Homo sapiens CREBBP (CREB-binding protein) [Q92793] (entries 1 to 216 of 433)

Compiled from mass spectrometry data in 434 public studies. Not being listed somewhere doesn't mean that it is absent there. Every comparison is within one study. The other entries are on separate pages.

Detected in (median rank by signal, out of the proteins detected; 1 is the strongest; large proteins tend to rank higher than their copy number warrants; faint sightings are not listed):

frontal lobe [rank 330 of 3000 (1 study)]
HFFF-TERT fibroblasts (Homo sapiens with Human betaherpesvirus 5) [rank 870 of 7000 (2 studies, 830 to 920)]
NALM-6 cells [rank 1100 of 8100 (1 study)]
RC-K8 cells [rank 1200 of 7800 (1 study)]
KBM-7 cells [rank 1300 of 7500 (1 study)]
SCC13 cells [rank 1000 of 4400 (1 study)]
SEM cells [rank 1500 of 8100 (1 study)]
fibroblasts (Homo sapiens with Human betaherpesvirus 5) [rank 1400 of 6900 (1 study)]
mammary xenograft tumor (Homo sapiens with Mus musculus) [rank 1600 of 8100 (1 study)]
THP-1 macrophages (Homo sapiens with Vaccinia virus) [rank 1500 of 7200 (1 study)]
fibroblasts (Homo sapiens with Murine respirovirus) [rank 1600 of 7300 (1 study)]
embryoid bodies [rank 1600 of 7200 (1 study)]
D283 Med cells [rank 1900 of 9600 (1 study)]
TIG-3 cells [rank 1600 of 6700 (1 study)]
Hs 578T cells [rank 1500 of 5500 (1 study)]
A549-ACE2 cells (Homo sapiens with Severe acute respiratory syndrome-related coronavirus) [rank 1600 of 5700 (1 study)]
renal proximal tubular epithelial cells [rank 1900 of 7500 (1 study)]
renal proximal tubular epithelial cells (Homo sapiens with BK polyomavirus) [rank 1900 of 7500 (1 study)]
SW620 cells [rank 2000 of 7900 (1 study)]
MAST109 cells [rank 2100 of 8700 (1 study)]
Mast97 cells [rank 2100 of 8700 (1 study)]
ARPE-19 cells [rank 2100 of 8300 (1 study)]
HFFF-TERT fibroblasts [rank 2000 of 6900 (2 studies, 1500 to 2500)]
hTERT RPE-1 cells [rank 2100 of 7100 (3 studies, 240 to 4700)]
MD55A3 cells [rank 2100 of 7700 (1 study)]
fibroblasts [rank 2100 of 7300 (3 studies, 1600 to 4300)]
HL-60 cells [rank 1900 of 5700 (3 studies, 1800 to 3300)]
urothelial cells (Homo sapiens with BK polyomavirus) [rank 2200 of 7500 (1 study)]
urothelial cells [rank 2200 of 7500 (1 study)]
SCaBER cells [rank 1900 of 5400 (1 study)]
CD34+ hematopoietic stem/progenitor cells [rank 2200 of 7000 (1 study)]
K029A cells [rank 2100 of 6600 (1 study)]
HFFF-TERT fibroblasts (Homo sapiens with Vaccinia virus) [rank 2200 of 6900 (2 studies, 1600 to 2800)]
adrenal gland [rank 2100 of 6300 (1 study)]
HLE-B3 cells [rank 1800 of 4600 (1 study)]
induced neurons [rank 2300 of 7800 (2 studies, 1500 to 3100)]
hESC-derived organoids [rank 2300 of 7200 (1 study)]
iPSC-derived neuronal cells [rank 2400 of 7600 (1 study)]
HEK293T cells [rank 2100 of 6000 (24 studies, middle half 1700 to 3200)]
Flp-In T-REx 293 cells [rank 2500 of 8300 (1 study)]
A375 cells [rank 2200 of 6200 (4 studies, 520 to 3400)]
fibroblasts (Homo sapiens with human cytomegalovirus) [rank 2300 of 6600 (1 study)]
SUM159PT cells [rank 2200 of 6400 (3 studies, 1500 to 2900)]
LM2 cells [rank 2400 of 7400 (1 study)]
U2OS cells [rank 2400 of 7000 (10 studies, middle half 2000 to 3300)]
JJN-3 cells [rank 2600 of 8400 (1 study)]
trophectoderm-like cells [rank 2700 of 8600 (1 study)]
A549 cells (Homo sapiens with Severe acute respiratory syndrome coronavirus 2) [rank 2200 of 5500 (2 studies, 1500 to 2900)]
cultured breast cell line [rank 2400 of 6900 (1 study)]
MEL202 R625G-DEG cells [rank 2600 of 7900 (1 study)]
1BR3-hTERT cells [rank 2500 of 7400 (1 study)]
NCI-H929 cells [rank 2800 of 8500 (1 study)]
THP-1 macrophages [rank 2400 of 6300 (2 studies, 1300 to 3500)]
naive T cells [rank 2200 of 5400 (1 study)]
mesangial cells [rank 2600 of 6800 (1 study)]
bone marrow plasma cells [rank 2400 of 5900 (1 study)]
LM3 cells [rank 2300 of 5300 (1 study)]
A-498 cells [rank 2700 of 7400 (1 study)]
KCNR cells [rank 3000 of 8700 (1 study)]
A549 cells (Homo sapiens with Simian adenovirus Y25 with Severe acute respiratory syndrome coronavirus 2) [rank 2500 of 6400 (1 study)]
HK-2 cells (Homo sapiens with Severe acute respiratory syndrome coronavirus 2) [rank 2100 of 4300 (1 study)]
liver [rank 2800 of 7500 (2 studies, 1800 to 3700)]
A673 cells [rank 2500 of 6300 (1 study)]
colorectal tumor [rank 2900 of 8000 (2 studies, 560 to 5200)]
memory T cells [rank 2400 of 5500 (1 study)]
AML blasts [rank 2300 of 5000 (1 study)]
mammary epithelial and breast cancer cell lines [rank 2100 of 4300 (1 study)]
A549-hACE2 cells [rank 2700 of 6700 (1 study)]
dermal microvascular endothelial cells [rank 2700 of 6700 (2 studies, 1800 to 3600)]
lymphoma cell lines [rank 3200 of 9100 (1 study)]
iPSC-derived microglia [rank 2700 of 6700 (2 studies, 1700 to 3700)]
Merkel cell carcinoma xenograft tumor (Homo sapiens with Mus musculus) [rank 3400 of 11000 (1 study)]
HEK293 cells [rank 2800 of 7100 (25 studies, middle half 2300 to 3700)]
A549-hACE2 cells (Homo sapiens with Severe acute respiratory syndrome coronavirus 2) [rank 2700 of 6700 (1 study)]
1321N1 cells [rank 3500 of 11000 (1 study)]
embryonic stem cells [rank 3000 of 8100 (4 studies, 2300 to 4900)]
iPSC-derived neurons [rank 3100 of 8200 (2 studies, 1500 to 4600)]
HT-1080 cells [rank 3200 of 8500 (2 studies, 2300 to 4000)]
neutrophils [rank 2200 of 3900 (2 studies, 1300 to 3100)]
HMC3 cells [rank 3100 of 8100 (2 studies, 2100 to 4100)]
NB1 cells [rank 3200 of 8300 (2 studies, 3100 to 3200)]
BT-549 cells [rank 2900 of 7000 (3 studies, 2400 to 3300)]
NT2-D1 cells [rank 2500 of 5000 (1 study)]
PNT1A cells [rank 2600 of 5300 (1 study)]
valve interstitial cells [rank 3100 of 7600 (1 study)]
WM239A cells [rank 3000 of 7200 (1 study)]
BT-474 cells [rank 2800 of 6100 (3 studies, 2300 to 3200)]
skin fibroblasts [rank 2900 of 6500 (2 studies, 1700 to 4100)]
iPSC-derived cardiac cells [rank 3000 of 6800 (1 study)]
iPSC-derived neural cells [rank 3300 of 8300 (1 study)]
iPSC-derived retinal pigment epithelium [rank 3100 of 7600 (1 study)]
LNCaP AI cells [rank 3000 of 6700 (1 study)]
HepG2 cells [rank 3200 of 7700 (7 studies, 1800 to 5600)]
cancer cell lines [rank 3000 of 6900 (2 studies, 1700 to 4300)]
KG-1a cells [rank 2800 of 6000 (1 study)]
spleen [rank 2100 of 3200 (1 study)]
MCF7 and T47D cells [rank 3100 of 7400 (1 study)]
LS180 cells [rank 3800 of 11000 (1 study)]
CD34+ bone marrow cells [rank 2300 of 4100 (1 study)]
lentoid bodies [rank 3400 of 8700 (1 study)]
OCI-AML2 cells [rank 2900 of 6100 (1 study)]
RS4;11 cells [rank 2800 of 5800 (1 study)]
induced pluripotent stem cells [rank 3300 of 7800 (10 studies, middle half 2100 to 5300)]
RD cells [rank 3300 of 7700 (2 studies, 3100 to 3400)]
SET-2 cells [rank 2900 of 5900 (1 study)]
HFFF-TERT fibroblasts (Homo sapiens with human cytomegalovirus) [rank 2800 of 5800 (1 study)]
HAP1 cells [rank 3100 of 7100 (8 studies, middle half 2700 to 3400)]
choroid plexus organoids [rank 3000 of 6300 (1 study)]
mesenchymal stem cells [rank 3100 of 6900 (2 studies, 2800 to 3500)]
EOL-1 cells [rank 2900 of 5900 (1 study)]
MM.1S cells [rank 3100 of 7000 (3 studies, 2700 to 4100)]
osteosarcoma cells [rank 3200 of 7100 (1 study)]
giant cell tumor of bone cells [rank 3200 of 7000 (1 study)]
HCT116 cells [rank 3100 of 6700 (16 studies, middle half 3000 to 3800)]
MDA-MB-468 cells [rank 4000 of 11000 (1 study)]
Ramos cells [rank 3100 of 6700 (2 studies, 2900 to 3300)]
A549-ACE2 cells [rank 2900 of 5700 (3 studies, 1700 to 3300)]
A549 cells (Homo sapiens with Human adenovirus C serotype 5) [rank 2900 of 5600 (1 study)]
peripheral blood leukocytes [rank 2400 of 4100 (1 study)]
peripheral blood leukemia cells [rank 2900 of 5800 (1 study)]
A549 cells (Homo sapiens with Influenza A virus) [rank 3500 of 8600 (3 studies, 2900 to 3700)]
SW480 cells [rank 3400 of 7900 (3 studies, 2000 to 4000)]
SD-1 cells [rank 2900 of 5700 (1 study)]
A549 cells [rank 3300 of 7500 (14 studies, middle half 2500 to 3800)]
foreskin fibroblasts [rank 3300 of 7200 (1 study)]
DLD-1 cells [rank 3500 of 8100 (2 studies, 3400 to 3600)]
peripheral blood AML blasts [rank 2900 of 5500 (1 study)]
Ewing sarcoma cells [rank 3300 of 7300 (1 study)]
OCI-AML3 cells [rank 2800 of 5200 (2 studies, 2800 to 2900)]
MOLM-13 cells [rank 3000 of 5800 (3 studies, 2000 to 3500)]
T47D cells [rank 3000 of 5900 (3 studies, 2300 to 3100)]
UT-7 cells [rank 3000 of 5900 (1 study)]
A549-ACE2 cells (Homo sapiens with Severe acute respiratory syndrome coronavirus 2) [rank 3000 of 5700 (3 studies, 1700 to 3200)]
C-28/I2 cells [rank 2400 of 3800 (1 study)]
KM12L4a cells [rank 3000 of 5600 (1 study)]
MCF-7 cells [rank 3200 of 6600 (17 studies, middle half 2200 to 3600)]
NB4 cells [rank 3100 of 6000 (1 study)]
blood neutrophils [rank 2700 of 4500 (3 studies, 2200 to 2900)]
PL-21 cells [rank 3000 of 5700 (1 study)]
cerebral organoids [rank 3400 of 7200 (4 studies, 2100 to 4800)]
cholangiocytes [rank 3500 of 7500 (1 study)]
SKM-1 cells [rank 3100 of 6000 (1 study)]
KG-1 cells [rank 3100 of 6000 (1 study)]
THP-1 cells [rank 3300 of 6600 (2 studies, 3000 to 3600)]
SKOV3-IP1 cells [rank 3200 of 6300 (1 study)]
iPSC-derived midbrain progenitor cells [rank 3300 of 6700 (1 study)]
ME-1 cells [rank 3100 of 5800 (1 study)]
OCI-AML5 cells [rank 3100 of 5900 (1 study)]
Mono-Mac-6 cells [rank 3200 of 6000 (1 study)]
A2780 cells [rank 3600 of 7600 (2 studies, 3200 to 4000)]
Calu-3 cells (Homo sapiens with Severe acute respiratory syndrome coronavirus 2) [rank 3500 of 7400 (2 studies, 2800 to 4300)]
SH-SY5Y cells [rank 3700 of 8000 (10 studies, middle half 2900 to 4300)]
MRC-5 cells [rank 2500 of 3500 (1 study)]
T24 cells [rank 3600 of 7700 (2 studies, 3500 to 3800)]
PLB-985 cells [rank 3200 of 5900 (1 study)]
MDA-MB-231 cells [rank 3300 of 6100 (12 studies, middle half 3000 to 4000)]
AsPC-1 cells [rank 3400 of 6700 (1 study)]
skin tumor [rank 3400 of 6500 (1 study)]
HEL92.1.7 cells [rank 3200 of 5800 (1 study)]
U937 cells [rank 3200 of 5800 (3 studies, 2800 to 3500)]
granulosa cells [rank 3200 of 5700 (1 study)]
LS1034 cells [rank 3700 of 7900 (1 study)]
EA.hy926 cells [rank 3700 of 7900 (2 studies, 3400 to 4100)]
HEK293T cells (Homo sapiens with Severe acute respiratory syndrome coronavirus 2) [rank 3100 of 5200 (1 study)]
cultured cancer cells [rank 3900 of 8300 (1 study)]
HaCaT cells [rank 3600 of 7100 (4 studies, 1900 to 3800)]
Ewing sarcoma xenograft tumors (Homo sapiens with Mus musculus) [rank 3200 of 5600 (1 study)]
SIG-M5 cells [rank 3300 of 5800 (1 study)]
LX-2 cells [rank 3700 of 7300 (2 studies, 3400 to 4100)]
MV4-11 cells [rank 3700 of 7400 (3 studies, 3300 to 3900)]
TEX cells [rank 3600 of 6800 (1 study)]
SK-OV-3 cells [rank 3000 of 4800 (1 study)]
MM6 cells [rank 3400 of 5900 (1 study)]
PANC-1 cells [rank 3700 of 7200 (4 studies, 3300 to 4500)]
HT-29 cells [rank 4000 of 8300 (4 studies, 2200 to 4700)]
K562 cells [rank 3800 of 7100 (10 studies, middle half 2600 to 4700)]
H9 embryonic stem cells [rank 3000 of 4600 (1 study)]
articular chondrocytes [rank 3800 of 7200 (1 study)]
tonsil [rank 3200 of 5000 (1 study)]
22Rv1 cells [rank 3300 of 5600 (4 studies, 2700 to 4000)]
MOLT-4 cells [rank 3300 of 5600 (2 studies, 2500 to 4100)]
tumor [rank 3500 of 6200 (1 study)]
bone marrow mesenchymal stem cells [rank 3800 of 7100 (1 study)]
SK-MEL-28 cells [rank 4700 of 11000 (1 study)]
BT-20 cells [rank 4100 of 8100 (1 study)]
lung microvascular endothelial cells [rank 3100 of 4600 (1 study)]
HFFF2 cells (Homo sapiens with Human betaherpesvirus 5) [rank 3800 of 6800 (1 study)]
Flp-In 293 cells [rank 4000 of 7700 (1 study)]
MCF10A cells [rank 3900 of 7400 (3 studies, 2200 to 4500)]
SU.86.86 cells [rank 4100 of 7900 (1 study)]
pancreatic cancer cells [rank 3900 of 7000 (2 studies, 3700 to 4000)]
HFF-1 cells [rank 3900 of 7200 (2 studies, 3400 to 4300)]
neural stem cells [rank 4200 of 8400 (2 studies, 3100 to 5300)]
telencephalic organoids [rank 3600 of 5900 (1 study)]
luminal progenitor cells [rank 3600 of 5800 (1 study)]
medulloblastoma tumor [rank 4200 of 8300 (1 study)]
SK-BR-3 cells [rank 3500 of 5700 (2 studies, 3200 to 3800)]
MIA PaCa-2 cells [rank 3500 of 5600 (2 studies)]
Panc 10.05 cells [rank 3500 of 5500 (1 study)]
HUVEC [rank 4400 of 8900 (2 studies, 3600 to 5200)]
Jurkat cells [rank 4200 of 8100 (4 studies, 2400 to 5000)]
breast [rank 3800 of 6600 (2 studies, 3800 to 3900)]
AML cells [rank 3700 of 6000 (3 studies, 3400 to 3900)]
ML-2 cells [rank 3600 of 5800 (1 study)]
RCC4 cells [rank 3800 of 6300 (1 study)]
Calu-3 cells [rank 4100 of 7400 (1 study)]
SK-N-BE(2) cells [rank 3900 of 6800 (2 studies, 3900 to 4000)]
dermal fibroblasts [rank 3700 of 5800 (3 studies, 2800 to 4100)]
cortical organoids [rank 3700 of 6100 (1 study)]
Caco-2 cells [rank 4100 of 7100 (2 studies, 3800 to 4300)]
SW1990 cells [rank 4000 of 7000 (1 study)]
medulloblastoma [rank 4200 of 7700 (2 studies, 4200 to 4300)]
breast tumor [rank 4000 of 6700 (1 study)]
coronary artery endothelial cells [rank 3300 of 4800 (1 study)]
BJ-5ta cells [rank 3900 of 6400 (1 study)]
retinal pigment epithelium [rank 4100 of 7100 (1 study)]